Pyridoxamine

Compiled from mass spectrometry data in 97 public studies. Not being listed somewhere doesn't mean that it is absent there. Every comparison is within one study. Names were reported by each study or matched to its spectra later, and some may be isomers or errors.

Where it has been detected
  cecal contents (Mus musculus): 8 studies
  feces (Homo sapiens): 6 studies
  liver (Mus musculus): 6 studies
  feces (Mus musculus): 5 studies
  urine (Homo sapiens): 4 studies
  blood serum (Mus musculus): 4 studies
  feces (microbial community with Homo sapiens): 4 studies
  blood plasma (Homo sapiens): 3 studies
  blood plasma (Mus musculus): 3 studies
  heart (Mus musculus): 3 studies
  skeletal muscle (Bos taurus): 2 studies
  blood serum (Homo sapiens): 2 studies
  cecum (Mus musculus): 2 studies
  colon contents (Mus musculus): 2 studies
  hippocampus (Rattus norvegicus): 2 studies
  right ventricle (Rattus norvegicus): 2 studies
  lung (Rattus norvegicus): 2 studies
  cultured cells (Saccharomyces cerevisiae): 2 studies
  edible part (Allium cepa): 1 study
  edible part (Beta vulgaris): 1 study
  blood serum (Canis lupus familiaris): 1 study
  MDCK cells (Canis lupus familiaris): 1 study
  feces (Canis lupus familiaris): 1 study
  blood plasma (Capra hircus): 1 study
  milk (Capra hircus): 1 study
  edible part (Capsicum annuum): 1 study
  cultured cells (Escherichia coli): 1 study
  HT-29 cells (Homo sapiens): 1 study
  liver (Homo sapiens): 1 study
  platelets (Homo sapiens): 1 study
  HOG cells (Homo sapiens): 1 study
  thyroid (Homo sapiens): 1 study
  fallopian tube epithelial cells (Homo sapiens): 1 study
  ovarian cancer cells (Homo sapiens): 1 study
  A549 cells (Homo sapiens): 1 study
  A549 cells (Homo sapiens with Rickettsia parkeri): 1 study
  MIA PaCa-2 cells (Homo sapiens): 1 study
  iPSC-derived microglia (Homo sapiens): 1 study
  saliva (Homo sapiens): 1 study
  vitreous humor (Homo sapiens): 1 study
  IMR-90 cells (Homo sapiens): 1 study
  cerebellum (Homo sapiens): 1 study
  bone marrow (Mus musculus): 1 study
  small intestinal content (Mus musculus): 1 study
  feces (Mus musculus with Bacteroides acidifaciens): 1 study
  feces (Mus musculus with Clostridia): 1 study
  feces (Mus musculus with Escherichia coli): 1 study
  NIH-3T3 cells (Mus musculus): 1 study
  cecal contents (Mus musculus with Clostridioides difficile): 1 study
  cecal contents (Mus musculus with Bacteroides thetaiotaomicron with Collinsella aerofaciens with Eubacterium rectale with Parabacteroides distasonis with Edwardsiella tarda): 1 study
  cecal contents (Mus musculus with Bacteroides thetaiotaomicron with Collinsella aerofaciens with Eubacterium rectale with Parabacteroides distasonis with Edwardsiella tarda with Clostridium sporogenes): 1 study
  cecal contents (Mus musculus with Bacteroides thetaiotaomicron): 1 study
  cecal contents (Mus musculus with Clostridium sporogenes): 1 study
  cecal contents (Mus musculus with Anaerostipes sp.): 1 study
  cecal contents (Mus musculus with Citrobacter portucalensis): 1 study
  feces (Mus musculus with Bacteroides thetaiotaomicron with Collinsella aerofaciens with Eubacterium rectale with Parabacteroides distasonis with Edwardsiella tarda): 1 study
  feces (Mus musculus with Bacteroides thetaiotaomicron with Collinsella aerofaciens with Eubacterium rectale with Parabacteroides distasonis with Edwardsiella tarda with Clostridium sporogenes): 1 study
  feces (Mus musculus with Bacteroides thetaiotaomicron): 1 study
  feces (Mus musculus with Clostridium sporogenes): 1 study
  feces (Mus musculus with Anaerostipes sp.): 1 study
  feces (Mus musculus with Citrobacter portucalensis): 1 study
  blood serum (Mus musculus with Bacteroides thetaiotaomicron with Collinsella aerofaciens with Eubacterium rectale with Parabacteroides distasonis with Edwardsiella tarda): 1 study
  blood serum (Mus musculus with Bacteroides thetaiotaomicron with Collinsella aerofaciens with Eubacterium rectale with Parabacteroides distasonis with Edwardsiella tarda with Clostridium sporogenes): 1 study
  blood serum (Mus musculus with Bacteroides thetaiotaomicron): 1 study
  blood serum (Mus musculus with Clostridium sporogenes): 1 study
  lung (Mus musculus): 1 study
  blood plasma (Mus musculus with Plasmodium chabaudi): 1 study
  peritoneal macrophages (Mus musculus): 1 study
  peritoneal macrophages (Mus musculus with Homo sapiens): 1 study
  cecum (Mus musculus with Escherichia coli): 1 study
  hematopoietic stem and progenitor cells (Mus musculus): 1 study
  cecum (Mus musculus with microbial community): 1 study
  cerebrospinal fluid (Mus musculus): 1 study
  spleen B cells (Mus musculus): 1 study
  hypothalamus neurons (Mus musculus): 1 study
  cecal contents (Mus musculus with Eggerthella lenta): 1 study
  large intestine contents (Mus musculus): 1 study
  large intestine contents (Mus musculus with Eggerthella lenta): 1 study
  small intestine contents (Mus musculus): 1 study
  small intestine contents (Mus musculus with Eggerthella lenta): 1 study
  cultured kidney cells (Mus musculus): 1 study
  colon mucosa (Mus musculus): 1 study
  stomach contents (Mus musculus): 1 study
  proximal small intestine contents (Mus musculus): 1 study
  mid small intestine contents (Mus musculus): 1 study
  distal small intestine contents (Mus musculus): 1 study
  kidney (Mus musculus): 1 study
  brain (Mus musculus): 1 study
  edible part (Musa acuminata): 1 study
  rumen fluid (Ovis aries): 1 study
  infected red blood cells (Plasmodium falciparum with Homo sapiens): 1 study
  cortex (Rattus norvegicus): 1 study
  hypothalamus (Rattus norvegicus): 1 study
  skeletal muscle (vastus lateralis) (Rattus norvegicus): 1 study
  kidney (Rattus norvegicus): 1 study
  colon (Rattus norvegicus): 1 study
  small intestine (Rattus norvegicus): 1 study
  liver (Rattus norvegicus): 1 study
  white adipose tissue (Rattus norvegicus): 1 study
  blood serum (Rattus norvegicus): 1 study
  blood plasma (Rattus norvegicus): 1 study
  edible part (Solanum lycopersicum): 1 study
  edible part (Solanum tuberosum): 1 study
  edible part (Zea mays): 1 study
  gut (microbial community with Mus musculus): 1 study
  small intestine contents (microbial community with Mus musculus): 1 study
  cecal contents (microbial community with Mus musculus): 1 study
  feces (microbial community with Mus musculus): 1 study
  coastal seawater (microbial community): 1 study
  open ocean seawater (microbial community): 1 study
  oceanic water column (microbial community): 1 study

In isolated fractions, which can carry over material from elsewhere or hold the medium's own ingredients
  HT-29 cells, culture medium (Homo sapiens): 1 study
  Caco-2 cells, culture medium (Homo sapiens): 1 study
  cardiac fibroblasts, culture medium (Homo sapiens): 1 study

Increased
  24 h after C. difficile challenge vs before challenge [cecal content of cefoperazone-treated adult C57BL/6 mice]: 4.9-fold (n=7)
  30 h after C. difficile challenge vs before challenge [cecal content of cefoperazone-treated adult C57BL/6 mice]: 7.4-fold (n=7)
  fiber-rich vs fiber-free diet, both colonized with 14SM [cecal contents of BALB/c mice colonized with a 14-member synthetic human gut microbiota]: 2.9-fold (n=4)
  14SM colonization vs germ-free, both on fiber-rich diet [cecal contents of BALB/c mice colonized with a 14-member synthetic human gut microbiota vs cecal contents of germ-free BALB/c mice]: quantified only in 14SM fiber-rich (n=4)
  15 h after SAM withdrawal vs 0 h [SAM1 SAM2 double-knockout Saccharomyces cerevisiae cells (CEN.PK)]: 2.3-fold (n=3)
  Bacteroides acidifaciens colonization vs germ-free [feces of germ-free C57BL/6 mice]: 2-fold (n=4)
  Clostridia consortium colonization vs germ-free [feces of germ-free C57BL/6 mice]: 2-fold (n=4)
  Escherichia coli colonization vs germ-free [feces of germ-free C57BL/6 mice]: 2-fold (n=3)
  week 4 vs week 1 after diagnosis [stool of people with primary Clostridioides difficile infection]: 1.7-fold (n=36)
  age 24 months vs birth [feces of infants and young children]: 1.9-fold (n=40)
  Altered Schaedler flora colonization vs germ-free [feces of adult male C57BL/6 mice]: 1.6-fold (n=6)
  specific pathogen free microbiota vs germ-free [feces of adult male C57BL/6 mice]: 4-fold (n=6)
  SLU-PP-915 vs vehicle, both after transverse aortic constriction [heart tissue of mice]: 2.2-fold (n=5)
  severe hyperglycemia (streptozotocin diabetes, standard insulin) vs non-diabetic control [kidney cortex of male Sprague Dawley rats]: 2.1-fold (n=12)
  4T1 breast cancer (14 days) vs sham, in Nnmt knockout [liver of adult female BALB/c mice]: 15-fold (n=5)

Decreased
  five-member bacterial community vs germ-free [cecal contents of adult male Swiss Webster mice]: 1.8-fold (n=9)
  4 °C vs 22 °C ambient temperature for 7 days [cecal contents of mice]: 1.5-fold (n=10)
  amoxicillin vs vehicle [luminal contents of the cecum of C57BL/6 mice]: 6.4-fold (n=6)
  amoxicillin vs vehicle [luminal contents of the colon of C57BL/6 mice]: 2.6-fold (n=5)
  amoxicillin vs vehicle [luminal contents of the distal small intestine of C57BL/6 mice]: 1.7-fold (n=6)
  Crohn's disease vs non-IBD controls [human stool samples]: 2.5-fold (n=56)
  high-cellulose purified diet with 8% inulin vs low-fiber purified diet, both with anti-PD-1 [feces of female C57BL/6J mice bearing subcutaneous tumors]: 1.8-fold (n=6)
  cecal ligation and puncture sepsis (24 h) vs sham, both given 12C-serine [kidney of adult mice]: 2.6-fold (n=4)
  malnourished diet vs control isocaloric diet [small intestinal fecal contents from female C57BL/6 mice]: 3.5-fold (n=4)
  streptomycin treatment vs untreated [lower small intestine contents of adult C57BL/6 mice]: 4-fold (n=4)

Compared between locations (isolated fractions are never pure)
  cerebellum vs cerebral cortex, both 16 weeks old [Mus musculus]: 1.5-fold higher (n=16)